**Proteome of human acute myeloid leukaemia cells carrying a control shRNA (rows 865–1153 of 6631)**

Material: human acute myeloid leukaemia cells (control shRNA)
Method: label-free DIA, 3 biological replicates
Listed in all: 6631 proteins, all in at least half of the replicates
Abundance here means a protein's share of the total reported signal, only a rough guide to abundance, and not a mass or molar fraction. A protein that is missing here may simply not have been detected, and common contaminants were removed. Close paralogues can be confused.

| Gene name | Accession | Description | Abundance (%) |
| --- | --- | --- | --- |
| RAC1 | P63000 | Ras-related C3 botulinum toxin substrate 1 | 0.016 |
| CRYZ | Q08257 | Quinone oxidoreductase | 0.016 |
| WDR7 | Q9Y4E6 | WD repeat-containing protein 7 | 0.016 |
| CAPNS1 | P04632 | Calpain small subunit 1 | 0.016 |
| MYL6 | P60660 | Myosin light polypeptide 6 | 0.016 |
| OTUB1 | Q96FW1 | Ubiquitin thioesterase OTUB1 | 0.016 |
| ENO2 | P09104 | Gamma-enolase | 0.016 |
| LACTB2 | Q53H82 | Endoribonuclease LACTB2 | 0.016 |
| NAGA | P17050 | Alpha-N-acetylgalactosaminidase | 0.016 |
| PSMD9 | O00233 | 26S proteasome non-ATPase regulatory subunit 9 | 0.016 |
| SYPL1 | Q16563 | Synaptophysin-like protein 1 | 0.016 |
| BROX | Q5VW32 | BRO1 domain-containing protein BROX | 0.016 |
| LUC7L2 | Q9Y383 | Putative RNA-binding protein Luc7-like 2 | 0.016 |
| EIF2AK2 | P19525 | Interferon-induced, double-stranded RNA-activated protein kinase | 0.016 |
| PHYKPL | Q8IUZ5 | 5-phosphohydroxy-L-lysine phospho-lyase | 0.016 |
| NNT | Q13423 | NAD(P) transhydrogenase, mitochondrial | 0.016 |
| RHOG | P84095 | Rho-related GTP-binding protein RhoG | 0.016 |
| SLC1A5 | Q15758 | Neutral amino acid transporter B(0) | 0.016 |
| TBCB | Q99426 | Tubulin-folding cofactor B | 0.016 |
| SERPINB8 | P50452 | Serpin B8 | 0.016 |
| EFHD2 | Q96C19 | EF-hand domain-containing protein D2 | 0.016 |
| GABARAP | O95166 | Gamma-aminobutyric acid receptor-associated protein | 0.016 |
| GET3 | O43681 | ATPase GET3 | 0.016 |
| PRRC2C | Q9Y520 | Protein PRRC2C | 0.016 |
| PACSIN2 | Q9UNF0 | Protein kinase C and casein kinase substrate in neurons protein 2 | 0.016 |
| MEMO1 | Q9Y316 | Protein MEMO1 | 0.016 |
| SH3GL1 | Q99961 | Endophilin-A2 | 0.016 |
| PPP5C | P53041 | Serine/threonine-protein phosphatase 5 | 0.016 |
| COPB2 | P35606 | Coatomer subunit beta' | 0.016 |
| PARP1 | P09874 | Poly [ADP-ribose] polymerase 1 | 0.015 |
| KYAT3 | Q6YP21 | Kynurenine--oxoglutarate transaminase 3 | 0.015 |
| FRK | P42685 | Tyrosine-protein kinase FRK | 0.015 |
| GNAS | Q5JWF2 | Guanine nucleotide-binding protein G(s) subunit alpha isoforms XLas | 0.015 |
| TCOF1 | Q13428 | Treacle protein | 0.015 |
| COX7A2 | P14406 | Cytochrome c oxidase subunit 7A2, mitochondrial | 0.015 |
| CORO1C | Q9ULV4 | Coronin-1C | 0.015 |
| CNN2 | Q99439 | Calponin-2 | 0.015 |
| MRRF | Q96E11 | Ribosome-recycling factor, mitochondrial | 0.015 |
| COPB1 | P53618 | Coatomer subunit beta | 0.015 |
| MRPS23 | Q9Y3D9 | Small ribosomal subunit protein mS23 | 0.015 |
| IPO5 | O00410 | Importin-5 | 0.015 |
| G6PD | P11413 | Glucose-6-phosphate 1-dehydrogenase | 0.015 |
| AIMP2 | Q13155 | Aminoacyl tRNA synthase complex-interacting multifunctional protein 2 | 0.015 |
| APIP | Q96GX9 | Methylthioribulose-1-phosphate dehydratase | 0.015 |
| SAE1 | Q9UBE0 | SUMO-activating enzyme subunit 1 | 0.015 |
| LAMP1 | P11279 | Lysosome-associated membrane glycoprotein 1 | 0.015 |
| H1-4/H1-2 | P10412 | Histone H1.4 | 0.015 |
| SYK | P43405 | Tyrosine-protein kinase SYK | 0.015 |
| NUCB2 | P80303 | Nucleobindin-2 | 0.015 |
| TTLL12 | Q14166 | Tubulin--tyrosine ligase-like protein 12 | 0.015 |
| RANBP2 | P49792 | E3 SUMO-protein ligase RanBP2 | 0.015 |
| SNX6 | Q9UNH7 | Sorting nexin-6 | 0.015 |
| CAND1 | Q86VP6 | Cullin-associated NEDD8-dissociated protein 1 | 0.015 |
| TXNDC9 | O14530 | Thioredoxin domain-containing protein 9 | 0.015 |
| ITPA | Q9BY32 | Inosine triphosphate pyrophosphatase | 0.015 |
| TCERG1 | O14776 | Transcription elongation regulator 1 | 0.015 |
| BTK | Q06187 | Tyrosine-protein kinase BTK | 0.015 |
| DDB1 | Q16531 | DNA damage-binding protein 1 | 0.015 |
| CD44 | P16070 | CD44 antigen | 0.015 |
| LYRM7 | Q5U5X0 | Complex III assembly factor LYRM7 | 0.015 |
| RSL1D1 | O76021 | Ribosomal L1 domain-containing protein 1 | 0.015 |
| MPC2 | O95563 | Mitochondrial pyruvate carrier 2 | 0.015 |
| UQCRB | P14927 | Cytochrome b-c1 complex subunit 7 | 0.015 |
| SEC61B | P60468 | Protein transport protein Sec61 subunit beta | 0.015 |
| DNAJB1 | P25685 | DnaJ homolog subfamily B member 1 | 0.015 |
| IDH3A | P50213 | Isocitrate dehydrogenase [NAD] subunit alpha, mitochondrial | 0.015 |
| MNDA | P41218 | Myeloid cell nuclear differentiation antigen | 0.015 |
| PMPCA | Q10713 | Mitochondrial-processing peptidase subunit alpha | 0.015 |
| ATXN2L | Q8WWM7 | Ataxin-2-like protein | 0.015 |
| TSPO | P30536 | Translocator protein | 0.015 |
| AACS | Q86V21 | Acetoacetyl-CoA synthetase | 0.015 |
| MYL3 | P08590 | Myosin light chain 3 | 0.015 |
| FEN1 | P39748 | Flap endonuclease 1 | 0.015 |
| TPR | P12270 | Nucleoprotein TPR | 0.015 |
| SLC2A3 | P11169 | Solute carrier family 2, facilitated glucose transporter member 3 | 0.015 |
| PLIN3 | O60664 | Perilipin-3 | 0.015 |
| MRC2 | Q9UBG0 | C-type mannose receptor 2 | 0.015 |
| QDPR | P09417 | Dihydropteridine reductase | 0.015 |
| DDX1 | Q92499 | ATP-dependent RNA helicase DDX1 | 0.015 |
| VARS1 | P26640 | Valine--tRNA ligase | 0.015 |
| CWC15 | Q9P013 | Spliceosome-associated protein CWC15 homolog | 0.014 |
| ARF5 | P84085 | ADP-ribosylation factor 5 | 0.014 |
| SF3A2 | Q15428 | Splicing factor 3A subunit 2 | 0.014 |
| BLVRA | P53004 | Biliverdin reductase A | 0.014 |
| WDFY1 | Q8IWB7 | WD repeat and FYVE domain-containing protein 1 | 0.014 |
| C2CD5 | Q86YS7 | C2 domain-containing protein 5 | 0.014 |
| MCTS1 | Q9ULC4 | Malignant T-cell-amplified sequence 1 | 0.014 |
| EIF4G2 | P78344 | Eukaryotic translation initiation factor 4 gamma 2 | 0.014 |
| SNW1 | Q13573 | SNW domain-containing protein 1 | 0.014 |
| LYAR | Q9NX58 | Cell growth-regulating nucleolar protein | 0.014 |
| STUB1 | Q9UNE7 | E3 ubiquitin-protein ligase CHIP | 0.014 |
| LIN7C | Q9NUP9 | Protein lin-7 homolog C | 0.014 |
| PSMC6 | P62333 | 26S proteasome regulatory subunit 10B | 0.014 |
| PLOD3 | O60568 | Multifunctional procollagen lysine hydroxylase and glycosyltransferase LH3 | 0.014 |
| DRG1 | Q9Y295 | Developmentally-regulated GTP-binding protein 1 | 0.014 |
| ATP5MK | Q96IX5 | ATP synthase F(0) complex subunit k, mitochondrial | 0.014 |
| GLRX3 | O76003 | Glutaredoxin-3 | 0.014 |
| DSTN | P60981 | Destrin | 0.014 |
| XPNPEP1 | Q9NQW7 | Xaa-Pro aminopeptidase 1 | 0.014 |
| MRPL23 | Q16540 | Large ribosomal subunit protein uL23m | 0.014 |
| OSBPL1A | Q9BXW6 | Oxysterol-binding protein-related protein 1 | 0.014 |
| ATP5MF | P56134 | ATP synthase F(0) complex subunit f, mitochondrial | 0.014 |
| ATP6V1A | P38606 | V-type proton ATPase catalytic subunit A | 0.014 |
| NIPSNAP1 | Q9BPW8 | Protein NipSnap homolog 1 | 0.014 |
| CHMP4A | Q9BY43 | Charged multivesicular body protein 4a | 0.014 |
| IARS2 | Q9NSE4 | Isoleucine--tRNA ligase, mitochondrial | 0.014 |
| MTA2 | O94776 | Metastasis-associated protein MTA2 | 0.014 |
| NUDCD1 | Q96RS6 | NudC domain-containing protein 1 | 0.014 |
| MMUT | P22033 | Methylmalonyl-CoA mutase, mitochondrial | 0.014 |
| ARHGAP45 | Q92619 | Rho GTPase-activating protein 45 | 0.014 |
| ZRANB2 | O95218 | Zinc finger Ran-binding domain-containing protein 2 | 0.014 |
| DARS2 | Q6PI48 | Aspartate--tRNA ligase, mitochondrial | 0.014 |
| TRMT10C | Q7L0Y3 | tRNA methyltransferase 10 homolog C | 0.014 |
| HSD11B1 | P28845 | 11-beta-hydroxysteroid dehydrogenase 1 | 0.014 |
| SRRM1 | Q8IYB3 | Serine/arginine repetitive matrix protein 1 | 0.014 |
| ENY2 | Q9NPA8 | Transcription and mRNA export factor ENY2 | 0.014 |
| FAM107B | Q9H098 | Protein FAM107B | 0.014 |
| MAP3K4 | Q9Y6R4 | Mitogen-activated protein kinase kinase kinase 4 | 0.014 |
| ALDH6A1 | Q02252 | Methylmalonate-semialdehyde/malonate-semialdehyde dehydrogenase [acylating], mitochondrial | 0.014 |
| SNRNP200 | O75643 | U5 small nuclear ribonucleoprotein 200 kDa helicase | 0.014 |
| PSMC3 | P17980 | 26S proteasome regulatory subunit 6A | 0.014 |
| DPP7 | Q9UHL4 | Dipeptidyl peptidase 2 | 0.014 |
| RAB35 | Q15286 | Ras-related protein Rab-35 | 0.014 |
| PSMD2 | Q13200 | 26S proteasome non-ATPase regulatory subunit 2 | 0.014 |
| ECHDC1 | Q9NTX5 | Ethylmalonyl-CoA decarboxylase | 0.014 |
| EIF5 | P55010 | Eukaryotic translation initiation factor 5 | 0.014 |
| SCRIB | Q14160 | Protein scribble homolog | 0.014 |
| NASP | P49321 | Nuclear autoantigenic sperm protein | 0.014 |
| PPP6C | O00743 | Serine/threonine-protein phosphatase 6 catalytic subunit | 0.014 |
| PUS7 | Q96PZ0 | Pseudouridylate synthase 7 homolog | 0.014 |
| CFD | P00746 | Complement factor D | 0.014 |
| PARN | O95453 | Poly(A)-specific ribonuclease PARN | 0.014 |
| PSMD12 | O00232 | 26S proteasome non-ATPase regulatory subunit 12 | 0.014 |
| DLST | P36957 | Dihydrolipoyllysine-residue succinyltransferase component of 2-oxoglutarate dehydrogenase complex, mitochondrial | 0.014 |
| PAK2 | Q13177 | Serine/threonine-protein kinase PAK 2 | 0.014 |
| PITPNB | P48739 | Phosphatidylinositol transfer protein beta isoform | 0.014 |
| GNL3 | Q9BVP2 | Guanine nucleotide-binding protein-like 3 | 0.013 |
| HCLS1 | P14317 | Hematopoietic lineage cell-specific protein | 0.013 |
| PIN1 | Q13526 | Peptidyl-prolyl cis-trans isomerase NIMA-interacting 1 | 0.013 |
| STK10 | O94804 | Serine/threonine-protein kinase 10 | 0.013 |
| TAPBP | O15533 | Tapasin | 0.013 |
| CPT2 | P23786 | Carnitine O-palmitoyltransferase 2, mitochondrial | 0.013 |
| FAH | P16930 | Fumarylacetoacetase | 0.013 |
| EBNA1BP2 | Q99848 | Probable rRNA-processing protein EBP2 | 0.013 |
| AKR1A1 | P14550 | Aldo-keto reductase family 1 member A1 | 0.013 |
| NAMPT | P43490 | Nicotinamide phosphoribosyltransferase | 0.013 |
| TMX3 | Q96JJ7 | Protein disulfide-isomerase TMX3 | 0.013 |
| MVD | P53602 | Diphosphomevalonate decarboxylase | 0.013 |
| STX7 | O15400 | Syntaxin-7 | 0.013 |
| PRCP | P42785 | Lysosomal Pro-X carboxypeptidase | 0.013 |
| PTPN7 | P35236 | Tyrosine-protein phosphatase non-receptor type 7 | 0.013 |
| CYB5R3 | P00387 | NADH-cytochrome b5 reductase 3 | 0.013 |
| NPEPPS | P55786 | Puromycin-sensitive aminopeptidase | 0.013 |
| CSTF3 | Q12996 | Cleavage stimulation factor subunit 3 | 0.013 |
| VDAC2 | P45880 | Non-selective voltage-gated ion channel VDAC2 | 0.013 |
| CENPF | P49454 | Centromere protein F | 0.013 |
| PSMC4 | P43686 | 26S proteasome regulatory subunit 6B | 0.013 |
| HSDL2 | Q6YN16 | Hydroxysteroid dehydrogenase-like protein 2 | 0.013 |
| EIF4A2 | Q14240 | Eukaryotic initiation factor 4A-II | 0.013 |
| PPM1G | O15355 | Protein phosphatase 1G | 0.013 |
| UROD | P06132 | Uroporphyrinogen decarboxylase | 0.013 |
| WBP11 | Q9Y2W2 | WW domain-binding protein 11 | 0.013 |
| TNPO1 | Q92973 | Transportin-1 | 0.013 |
| ARRB1 | P49407 | Beta-arrestin-1 | 0.013 |
| HIBCH | Q6NVY1 | 3-hydroxyisobutyryl-CoA hydrolase, mitochondrial | 0.013 |
| TMOD3 | Q9NYL9 | Tropomodulin-3 | 0.013 |
| FIS1 | Q9Y3D6 | Mitochondrial fission 1 protein | 0.013 |
| CHLSN | Q9BRJ6 | Protein cholesin | 0.013 |
| NAP1L4 | Q99733 | Nucleosome assembly protein 1-like 4 | 0.013 |
| PSMC2 | P35998 | 26S proteasome regulatory subunit 7 | 0.013 |
| DNAJA1 | P31689 | DnaJ homolog subfamily A member 1 | 0.013 |
| AGPS | O00116 | Alkyldihydroxyacetonephosphate synthase, peroxisomal | 0.013 |
| VPS4B | O75351 | Vacuolar protein sorting-associated protein 4B | 0.013 |
| G3BP2 | Q9UN86 | Ras GTPase-activating protein-binding protein 2 | 0.013 |
| UNC13D | Q70J99 | Protein unc-13 homolog D | 0.013 |
| RBM15 | Q96T37 | RNA-binding protein 15 | 0.013 |
| AIP | O00170 | AH receptor-interacting protein | 0.013 |
| NUDT16 | Q96DE0 | U8 snoRNA-decapping enzyme | 0.013 |
| KGD4 | P82909 | Alpha-ketoglutarate dehydrogenase component 4 | 0.013 |
| SCPEP1 | Q9HB40 | Retinoid-inducible serine carboxypeptidase | 0.013 |
| CORO7 | P57737 | Coronin-7 | 0.013 |
| SRSF11 | Q05519 | Serine/arginine-rich splicing factor 11 | 0.013 |
| GGCT | O75223 | Gamma-glutamylcyclotransferase | 0.013 |
| PAFAH1B3 | Q15102 | Platelet-activating factor acetylhydrolase IB subunit alpha1 | 0.013 |
| PBK | Q96KB5 | Lymphokine-activated killer T-cell-originated protein kinase | 0.013 |
| DNAJC7 | Q99615 | DnaJ homolog subfamily C member 7 | 0.013 |
| PSMD3 | O43242 | 26S proteasome non-ATPase regulatory subunit 3 | 0.013 |
| TPT1 | P13693 | Translationally-controlled tumor protein | 0.013 |
| SMG8 | Q8ND04 | Nonsense-mediated mRNA decay factor SMG8 | 0.013 |
| AK1 | P00568 | Adenylate kinase isoenzyme 1 | 0.013 |
| CPPED1 | Q9BRF8 | Serine/threonine-protein phosphatase CPPED1 | 0.013 |
| ABHD14B | Q96IU4 | Putative protein-lysine deacylase ABHD14B | 0.013 |
| UBE2K | P61086 | Ubiquitin-conjugating enzyme E2 K | 0.013 |
| PSMD13 | Q9UNM6 | 26S proteasome non-ATPase regulatory subunit 13 | 0.013 |
| TFRC | P02786 | Transferrin receptor protein 1 | 0.013 |
| CTSZ | Q9UBR2 | Cathepsin Z | 0.013 |
| QARS1 | P47897 | Glutamine--tRNA ligase | 0.013 |
| BUD31 | P41223 | Protein BUD31 homolog | 0.013 |
| CAD | P27708 | Multifunctional protein CAD | 0.013 |
| PRKAR2A | P13861 | cAMP-dependent protein kinase type II-alpha regulatory subunit | 0.012 |
| TXNRD1 | Q16881 | Thioredoxin reductase 1, cytoplasmic | 0.012 |
| ACAA1 | P09110 | 3-ketoacyl-CoA thiolase, peroxisomal | 0.012 |
| SLC25A6 | P12236 | ADP/ATP translocase 3 | 0.012 |
| EXOSC1 | Q9Y3B2 | Exosome complex component CSL4 | 0.012 |
| SDCBP | O00560 | Syntenin-1 | 0.012 |
| NUDT19 | A8MXV4 | Acyl-coenzyme A diphosphatase NUDT19 | 0.012 |
| PSMD1 | Q99460 | 26S proteasome non-ATPase regulatory subunit 1 | 0.012 |
| NDUFAF2 | Q8N183 | NADH dehydrogenase [ubiquinone] 1 alpha subcomplex assembly factor 2 | 0.012 |
| IMPDH1 | P20839 | Inosine-5'-monophosphate dehydrogenase 1 | 0.012 |
| XPO1 | O14980 | Exportin-1 | 0.012 |
| TXN | P10599 | Thioredoxin | 0.012 |
| RSU1 | Q15404 | Ras suppressor protein 1 | 0.012 |
| SNX1 | Q13596 | Sorting nexin-1 | 0.012 |
| NDUFA4 | O00483 | Cytochrome c oxidase subunit NDUFA4 | 0.012 |
| PPIH | O43447 | Peptidyl-prolyl cis-trans isomerase H | 0.012 |
| GBE1 | Q04446 | 1,4-alpha-glucan-branching enzyme | 0.012 |
| PDCD10 | Q9BUL8 | Programmed cell death protein 10 | 0.012 |
| FARSA | Q9Y285 | Phenylalanine--tRNA ligase alpha subunit | 0.012 |
| MCTS2/MCTS1 | A0A3B3IRV3 | Malignant T-cell-amplified sequence 2 | 0.012 |
| UGGT1 | Q9NYU2 | UDP-glucose:glycoprotein glucosyltransferase 1 | 0.012 |
| ERH | P84090 | Enhancer of rudimentary homolog | 0.012 |
| SNRPB2 | P08579 | U2 small nuclear ribonucleoprotein B'' | 0.012 |
| EEA1 | Q15075 | Early endosome antigen 1 | 0.012 |
| H1-5 | P16401 | Histone H1.5 | 0.012 |
| PRPF3 | O43395 | U4/U6 small nuclear ribonucleoprotein Prp3 | 0.012 |
| HDDC2 | Q7Z4H3 | 5'-deoxynucleotidase HDDC2 | 0.012 |
| MICAL1 | Q8TDZ2 | [F-actin]-monooxygenase MICAL1 | 0.012 |
| RNMT | O43148 | mRNA cap guanine-N(7) methyltransferase | 0.012 |
| NHP2 | Q9NX24 | H/ACA ribonucleoprotein complex subunit 2 | 0.012 |
| ATOX1 | O00244 | Copper transport protein ATOX1 | 0.012 |
| ELOC | Q15369 | Elongin-C | 0.012 |
| RPS27L | Q71UM5 | Ribosomal protein eS27-like | 0.012 |
| MYCBP | Q99417 | c-Myc-binding protein | 0.012 |
| ATP6V1E1 | P36543 | V-type proton ATPase subunit E 1 | 0.012 |
| M6PR | P20645 | Cation-dependent mannose-6-phosphate receptor | 0.012 |
| PAK1IP1 | Q9NWT1 | p21-activated protein kinase-interacting protein 1 | 0.012 |
| UBA3 | Q8TBC4 | NEDD8-activating enzyme E1 catalytic subunit | 0.012 |
| HAT1 | O14929 | Histone acetyltransferase type B catalytic subunit | 0.012 |
| CHMP4B | Q9H444 | Charged multivesicular body protein 4b | 0.012 |
| EXOSC2 | Q13868 | Exosome complex component RRP4 | 0.012 |
| ALDH2 | P05091 | Aldehyde dehydrogenase, mitochondrial | 0.012 |
| MRPS33 | Q9Y291 | Small ribosomal subunit protein mS33 | 0.012 |
| EIF3J | O75822 | Eukaryotic translation initiation factor 3 subunit J | 0.012 |
| ANXA7 | P20073 | Annexin A7 | 0.012 |
| NDUFA10 | O95299 | NADH dehydrogenase [ubiquinone] 1 alpha subcomplex subunit 10, mitochondrial | 0.012 |
| TMPO | P42166 | Lamina-associated polypeptide 2, isoform alpha | 0.012 |
| PTPRC | P08575 | Receptor-type tyrosine-protein phosphatase C | 0.012 |
| NIT1 | Q86X76 | Deaminated glutathione amidase | 0.012 |
| PAIP1 | Q9H074 | Polyadenylate-binding protein-interacting protein 1 | 0.012 |
| ARHGEF1 | Q92888 | Rho guanine nucleotide exchange factor 1 | 0.012 |
| PES1 | O00541 | Pescadillo homolog | 0.012 |
| ALDH1B1 | P30837 | Aldehyde dehydrogenase X, mitochondrial | 0.012 |
| NUTF2 | P61970 | Nuclear transport factor 2 | 0.012 |
| CIAPIN1 | Q6FI81 | Anamorsin | 0.012 |
| RAB1B | Q9H0U4 | Ras-related protein Rab-1B | 0.012 |
| PSMD11 | O00231 | 26S proteasome non-ATPase regulatory subunit 11 | 0.012 |
| MED18 | Q9BUE0 | Mediator of RNA polymerase II transcription subunit 18 | 0.012 |
| MRTO4 | Q9UKD2 | mRNA turnover protein 4 homolog | 0.012 |
| KNL1 | Q8NG31 | Outer kinetochore KNL1 complex subunit KNL1 | 0.012 |
| DAD1 | P61803 | Dolichyl-diphosphooligosaccharide--protein glycosyltransferase subunit DAD1 | 0.012 |
| RAB11B | Q15907 | Ras-related protein Rab-11B | 0.012 |
| UAP1 | Q16222 | UDP-N-acetylhexosamine pyrophosphorylase | 0.012 |
| RNASEH2B | Q5TBB1 | Ribonuclease H2 subunit B | 0.012 |
| EIF3K | Q9UBQ5 | Eukaryotic translation initiation factor 3 subunit K | 0.012 |
| UQCRFS1 | P47985 | Cytochrome b-c1 complex subunit Rieske, mitochondrial | 0.012 |
| COX5B | P10606 | Cytochrome c oxidase subunit 5B, mitochondrial | 0.012 |
| CPT1A | P50416 | Carnitine O-palmitoyltransferase 1, liver isoform | 0.012 |
| EIF2B1 | Q14232 | Translation initiation factor eIF2B subunit alpha | 0.012 |
| CHRAC1 | Q9NRG0 | Chromatin accessibility complex protein 1 | 0.012 |
| SLC7A5 | Q01650 | Large neutral amino acids transporter small subunit 1 | 0.012 |
| NAPG | Q99747 | Gamma-soluble NSF attachment protein | 0.012 |
| MMP14 | P50281 | Matrix metalloproteinase-14 | 0.012 |
| SBNO1 | A3KN83 | Protein strawberry notch homolog 1 | 0.012 |
| ADISSP | Q9GZN8 | Adipose-secreted signaling protein | 0.012 |
| SERPINH1 | P50454 | Serpin H1 | 0.012 |
| UBL5 | Q9BZL1 | Ubiquitin-like protein 5 | 0.012 |
| UPF1 | Q92900 | Regulator of nonsense transcripts 1 | 0.012 |
| TSFM | P43897 | Elongation factor Ts, mitochondrial | 0.012 |
| COPG1 | Q9Y678 | Coatomer subunit gamma-1 | 0.011 |
| NAPA | P54920 | Alpha-soluble NSF attachment protein | 0.011 |
| NPM3 | O75607 | Nucleoplasmin-3 | 0.011 |
| NCBP1 | Q09161 | Nuclear cap-binding protein subunit 1 | 0.011 |
| RAB21 | Q9UL25 | Ras-related protein Rab-21 | 0.011 |
| ZC3H11A | O75152 | Zinc finger CCCH domain-containing protein 11A | 0.011 |
| SEC63 | Q9UGP8 | Translocation protein SEC63 homolog | 0.011 |
| NAT10 | Q9H0A0 | RNA cytidine acetyltransferase | 0.011 |
| REXO2 | Q9Y3B8 | Oligoribonuclease, mitochondrial | 0.011 |
| UQCC2 | Q9BRT2 | Ubiquinol-cytochrome c reductase complex assembly factor 2 | 0.011 |
| LLPH | Q9BRT6 | Protein LLP homolog | 0.011 |